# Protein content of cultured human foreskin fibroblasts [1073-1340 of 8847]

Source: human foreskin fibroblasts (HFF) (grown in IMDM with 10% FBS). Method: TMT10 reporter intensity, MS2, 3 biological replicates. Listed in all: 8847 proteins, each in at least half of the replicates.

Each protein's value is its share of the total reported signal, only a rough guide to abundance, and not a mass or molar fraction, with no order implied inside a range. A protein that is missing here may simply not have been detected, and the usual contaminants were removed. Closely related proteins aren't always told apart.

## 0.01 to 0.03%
symbol	protein
ACAA2	3-ketoacyl-CoA thiolase, mitochondrial
ACOT7	Cytosolic acyl coenzyme A thioester hydrolase
ACOX1	Peroxisomal acyl-coenzyme A oxidase 1
ADSL	Adenylosuccinate lyase
AFG3L2	Mitochondrial inner membrane m-AAA protease component AFG3L2
AGL	Glycogen debranching enzyme
AGRN	Agrin
AK2	Adenylate kinase 2, mitochondrial
AK3	GTP:AMP phosphotransferase AK3, mitochondrial
AKT2	RAC-beta serine/threonine-protein kinase
ALDH1B1	Aldehyde dehydrogenase X, mitochondrial
ALDH4A1	Delta-1-pyrroline-5-carboxylate dehydrogenase, mitochondrial
ALYREF	THO complex subunit 4
AMPD2	AMP deaminase 2
ANK3	Ankyrin-3
ANKLE2	Ankyrin repeat and LEM domain-containing protein 2
APEH	Acylamino-acid-releasing enzyme
APOE	Apolipoprotein E
APP	Amyloid-beta precursor protein
ARFIP1	Arfaptin-1
ARHGAP29	Rho GTPase-activating protein 29
ARHGAP35	Rho GTPase-activating protein 35
ARHGEF1	Rho guanine nucleotide exchange factor 1
ARHGEF7	Rho guanine nucleotide exchange factor 7
ARPC3	Actin-related protein 2/3 complex subunit 3
ART4	Ecto-ADP-ribosyltransferase 4
ATP2C1	Calcium-transporting ATPase type 2C member 1
ATP5F1C	ATP synthase F(1) complex subunit gamma, mitochondrial
ATP6V1B2	V-type proton ATPase subunit B, brain isoform
ATP6V1E1	V-type proton ATPase subunit E 1
ATXN10	Ataxin-10
BAG3	BAG family molecular chaperone regulator 3
BCAR1	Breast cancer anti-estrogen resistance protein 1
BMS1	Ribosome biogenesis protein BMS1 homolog
CAB39	Calcium-binding protein 39
CAPG	Macrophage-capping protein
CAT	Catalase
CCDC124	Coiled-coil domain-containing protein 124
CCDC47	PAT complex subunit CCDC47
CCDC50	Coiled-coil domain-containing protein 50
CDC42	Cell division control protein 42 homolog
CDC5L	Cell division cycle 5-like protein
CDK11B	Cyclin-dependent kinase 11B
CHCHD3	MICOS complex subunit MIC19
CLASP2	CLIP-associating protein 1
CNN3	Calponin-3
CNP	2',3'-cyclic-nucleotide 3'-phosphodiesterase
COMT	Catechol O-methyltransferase
COPS3	COP9 signalosome complex subunit 3
COX4I1	Cytochrome c oxidase subunit 4 isoform 1, mitochondrial
CSK	Tyrosine-protein kinase CSK
CSTF3	Cleavage stimulation factor subunit 3
DDX24	ATP-dependent RNA helicase DDX24
DDX42	ATP-dependent RNA helicase DDX42
DEK	Protein DEK
DHRS7	Dehydrogenase/reductase SDR family member 7
DHX38	Pre-mRNA-splicing factor ATP-dependent RNA helicase PRP16
DIP2B	Disco-interacting protein 2 homolog B
DKC1	H/ACA ribonucleoprotein complex subunit DKC1
DNAJA2	DnaJ homolog subfamily A member 2
DNAJC3	DnaJ homolog subfamily C member 3
DNAJC7	DnaJ homolog subfamily C member 7
DOCK5	Dedicator of cytokinesis protein 5
DOCK9	
DPP9	Dipeptidyl peptidase 9
EDF1	Endothelial differentiation-related factor 1
EHBP1	EH domain-binding protein 1
EHD3	EH domain-containing protein 3
EHD4	EH domain-containing protein 4
EIF2AK4	eIF-2-alpha kinase GCN2
EIF3H	Eukaryotic translation initiation factor 3 subunit H
EIF4A3	Eukaryotic initiation factor 4A-III
ELAC2	Zinc phosphodiesterase ELAC protein 2
ELAVL1	ELAV-like protein 1
ELOB	Elongin-B
EMC1	ER membrane protein complex subunit 1
EML4	Echinoderm microtubule-associated protein-like 4
EPPK1	Epiplakin
EPS15	Epidermal growth factor receptor substrate 15
EPS15L1	Epidermal growth factor receptor substrate 15-like 1
ERP29	Endoplasmic reticulum resident protein 29
ESYT2	Extended synaptotagmin-2
ETHE1	Persulfide dioxygenase ETHE1, mitochondrial
EXOC5	Exocyst complex component 5
EXOC8	Exocyst complex component 8
FARSA	Phenylalanine--tRNA ligase alpha subunit
FBLN1	Fibulin-1
FHL1	Four and a half LIM domains protein 1
FILIP1L	Filamin A-interacting protein 1-like
FKBP15	FK506-binding protein 15
FKBP3	Peptidyl-prolyl cis-trans isomerase FKBP3
FKBP8	Peptidyl-prolyl cis-trans isomerase FKBP8
FLOT2	Flotillin-2
FNDC3A	Fibronectin type-III domain-containing protein 3A
FTSJ3	pre-rRNA 2'-O-ribose RNA methyltransferase FTSJ3
G3BP2	Ras GTPase-activating protein-binding protein 2
GAK	Cyclin-G-associated kinase
GBP1	Guanylate-binding protein 1
GEMIN5	Gem-associated protein 5
GFM1	Elongation factor G, mitochondrial
GNA11	Guanine nucleotide-binding protein subunit alpha-11
GNAS	Guanine nucleotide-binding protein G(s) subunit alpha isoforms short
GOLGA2	Golgin subfamily A member 2
GPD2	Glycerol-3-phosphate dehydrogenase, mitochondrial
GSR	Glutathione reductase, mitochondrial
GSTM2	Glutathione S-transferase Mu 2
H1-3	Histone H1.3
HDGFL2	Hepatoma-derived growth factor-related protein 2
HNRNPLL	Heterogeneous nuclear ribonucleoprotein L-like
HOOK3	Protein Hook homolog 3
HSDL2	Hydroxysteroid dehydrogenase-like protein 2
ITSN1	Intersectin-1
KIF11	Kinesin-like protein KIF11
KIF23	Kinesin-like protein KIF23
KIFBP	KIF-binding protein
KNTC1	Kinetochore-associated protein 1
KPNA6	Importin subunit alpha-7
LIG3	DNA ligase 3
LIMS3	LIM and senescent cell antigen-like-containing domain protein
LMAN2	Vesicular integral-membrane protein VIP36
LOXL2	Lysyl oxidase homolog 2
LRBA	Lipopolysaccharide-responsive and beige-like anchor protein
LRRFIP2	Leucine-rich repeat flightless-interacting protein 2
MAD1L1	Mitotic spindle assembly checkpoint protein MAD1
MAP4K4	non-specific serine/threonine protein kinase
MAP7D3	MAP7 domain-containing protein 3
MAPK1	Mitogen-activated protein kinase 1
MBNL1	Muscleblind-like protein 1
MDC1	Mediator of DNA damage checkpoint protein 1
MICALL1	MICAL-like protein 1
MMP2	72 kDa type IV collagenase
MTAP	S-methyl-5'-thioadenosine phosphorylase
MTOR	Serine/threonine-protein kinase mTOR
MTR	Methionine synthase
MYO1D	Unconventional myosin-Id
NANS	N-acetylneuraminate-9-phosphate synthase
NAPA	Alpha-soluble NSF attachment protein
NAV1	Neuron navigator 1
NDC80	Kinetochore protein NDC80 homolog
NIT2	Omega-amidase NIT2
NOP58	Nucleolar protein 58
NPLOC4	Nuclear protein localization protein 4 homolog
NPTN	Neuroplastin
NSFL1C	NSFL1 cofactor p47
NUFIP2	FMR1-interacting protein NUFIP2
NUP155	Nuclear pore complex protein Nup155
NUP50	Nuclear pore complex protein Nup50
OGA	Protein O-GlcNAcase
OSBP	Oxysterol-binding protein 1
OSBPL8	Oxysterol-binding protein-related protein 8
PARN	Poly(A)-specific ribonuclease PARN
PCMT1	Protein-L-isoaspartate(D-aspartate) O-methyltransferase
PDGFRB	Platelet-derived growth factor receptor beta
PDHB	Pyruvate dehydrogenase E1 component subunit beta, mitochondrial
PEPD	Xaa-Pro dipeptidase
PFDN2	Prefoldin subunit 2
PHB1	Prohibitin 1
PITPNA	Phosphatidylinositol transfer protein alpha isoform
PKP2	Plakophilin-2
PLCB3	1-phosphatidylinositol 4,5-bisphosphate phosphodiesterase beta-3
PMM2	Phosphomannomutase 2
POR	NADPH--cytochrome P450 reductase
PPID	Peptidyl-prolyl cis-trans isomerase D
PPL	Periplakin
PPM1G	Protein phosphatase 1G
PPP1CB	Serine/threonine-protein phosphatase PP1-beta catalytic subunit
PPP3CA	Protein phosphatase 3 catalytic subunit alpha
PRDX4	Peroxiredoxin-4
PREP	Prolyl endopeptidase
PRKACA	cAMP-dependent protein kinase catalytic subunit alpha
PRKAR2A	cAMP-dependent protein kinase type II-alpha regulatory subunit
PRMT5	Protein arginine N-methyltransferase 5
PRPF19	Pre-mRNA-processing factor 19
PRPF4	U4/U6 small nuclear ribonucleoprotein Prp4
PRRC2A	Protein PRRC2A
PRRC2B	Protein PRRC2B
PSAP	Prosaposin
PSMA2	Proteasome subunit alpha type-2
PSMC4	26S proteasome regulatory subunit 6B
PTPN12	Tyrosine-protein phosphatase non-receptor type 12
PTPRF	Receptor-type tyrosine-protein phosphatase F
PUM1	Pumilio homolog 1
RAB32	Ras-related protein Rab-32
RAB3B	Ras-related protein Rab-3B
RABGAP1	Rab GTPase-activating protein 1
RALY	RNA-binding protein Raly
RANBP1	Ran-specific GTPase-activating protein
RASA1	Ras GTPase-activating protein 1
RBM10	RNA-binding protein 10
RBM17	Splicing factor 45
RHOC	Rho-related GTP-binding protein RhoC
RIOK1	Serine/threonine-protein kinase RIO1
RNF20	E3 ubiquitin-protein ligase BRE1A
RNPEP	Aminopeptidase B
RO60	RNA-binding protein RO60
RPAP3	RNA polymerase II-associated protein 3
RPL12	Large ribosomal subunit protein uL11
RPL13A	Large ribosomal subunit protein uL13
RPL23	Large ribosomal subunit protein uL14
RPL28	Large ribosomal subunit protein eL28
RPL30	Large ribosomal subunit protein eL30
RPL37A	Large ribosomal subunit protein eL43
RPL7A	Large ribosomal subunit protein eL8
RPN2	Dolichyl-diphosphooligosaccharide--protein glycosyltransferase subunit 2
RPS15	Small ribosomal subunit protein uS19
RPS15A	Small ribosomal subunit protein uS8
RPS25	Small ribosomal subunit protein eS25
RPS27L	Ribosomal protein eS27-like
RRS1	Ribosome biogenesis regulatory protein homolog
RTCA	RNA 3'-terminal phosphate cyclase
SACM1L	Phosphatidylinositol-3-phosphatase SAC1
SAP18	Histone deacetylase complex subunit SAP18
SCRIB	Protein scribble homolog
SCYL1	N-terminal kinase-like protein
SCYL2	SCY1-like protein 2
SET/SETSIP	Protein SET
SH3PXD2B	SH3 and PX domain-containing protein 2B
SLC25A13	Electrogenic aspartate/glutamate antiporter SLC25A13, mitochondrial
SNTB2	Beta-2-syntrophin
SNW1	SNW domain-containing protein 1
SPECC1L	Cytospin-A
SRPRB	Signal recognition particle receptor subunit beta
STAT3	Signal transducer and activator of transcription 3
STMN1	Stathmin
STOM	Stomatin
STT3A	Dolichyl-diphosphooligosaccharide--protein glycosyltransferase subunit STT3A
SUB1	Activated RNA polymerase II transcriptional coactivator p15
SUGT1	Protein SGT1 homolog
TACC1	Transforming acidic coiled-coil-containing protein 1
TBCD	Tubulin-specific chaperone D
TES	Testin
TGFB1I1	Transforming growth factor beta-1-induced transcript 1 protein
TGOLN2	Trans-Golgi network integral membrane protein 2
THOC2	THO complex subunit 2
THOC3	THO complex subunit 3
THOP1	Thimet oligopeptidase
TIMP3	Metalloproteinase inhibitor 3
TMED10	Transmembrane emp24 domain-containing protein 10
TMTC3	Protein O-mannosyl-transferase TMTC3
TPX2	Targeting protein for Xklp2
TRAPPC8	Trafficking protein particle complex subunit 8
TRIO	Triple functional domain protein
TUBGCP2	Gamma-tubulin complex component 2
TXNL1	Thioredoxin-like protein 1
UBE2O	(E3-independent) E2 ubiquitin-conjugating enzyme
UBE3A	Ubiquitin-protein ligase E3A
UFD1	Ubiquitin recognition factor in ER-associated degradation protein 1
UQCRC1	Cytochrome b-c1 complex subunit 1, mitochondrial
USP24	Ubiquitin carboxyl-terminal hydrolase 24
USP47	Ubiquitin carboxyl-terminal hydrolase 47
VAMP3	Vesicle-associated membrane protein 3
VBP1	Prefoldin subunit 3
VDAC3	Non-selective voltage-gated ion channel VDAC3
VPS18	Vacuolar protein sorting-associated protein 18 homolog
VPS4B	Vacuolar protein sorting-associated protein 4B
WNK1	Serine/threonine-protein kinase WNK1
XPO5	Exportin-5
XRN1	5'-3' exoribonuclease 1
YKT6	Synaptobrevin homolog YKT6
YME1L1	ATP-dependent zinc metalloprotease YME1L1
YWHAB	14-3-3 protein beta/alpha
ZBED4	Zinc finger BED domain-containing protein 4
ZC3H15	Zinc finger CCCH domain-containing protein 15
ZC3H7B	Zinc finger CCCH domain-containing protein 7B
ZMPSTE24	CAAX prenyl protease 1 homolog
ZNF185	Zinc finger protein 185
ZNF852	Zinc finger protein 852
ZW10	Centromere/kinetochore protein zw10 homolog